**CELE_F13H8.3 Inosine/uridine-preferring nucleoside hydrolase domain-containing protein in Caenorhabditis elegans [Q19431]**

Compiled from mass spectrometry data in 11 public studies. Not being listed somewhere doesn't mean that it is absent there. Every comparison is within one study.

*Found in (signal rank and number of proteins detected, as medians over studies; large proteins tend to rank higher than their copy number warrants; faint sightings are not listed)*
• whole organism  rank 2000 of 5100 (3 studies, 2000 to 2700)
• whole body  rank 2500 of 4900 (4 studies, 1200 to 3300)
• whole animal  rank 2400 of 3600 (2 studies, 1500 to 3200)

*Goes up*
• adult day 5 vs adult day 1, in single whole adult Caenorhabditis elegans worms: 1.7-fold (n=11)
• day 5 vs day 1 of adulthood, wild type, in whole adult C. elegans worms: 1.5-fold (n=4)
• daf-2(e1370) vs wild type, both at day 15 of adulthood, in whole adult C. elegans worms: 1.6-fold (n=4)
• cisplatin (300 ug/ml, 6 h) vs untreated, in 1-day-old adult Caenorhabditis elegans wild-type worms: 1.5-fold (n=4)

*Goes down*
• vhl-1(ok161) mutant vs wild type, in young adult Caenorhabditis elegans worms: 4.9-fold (n=3)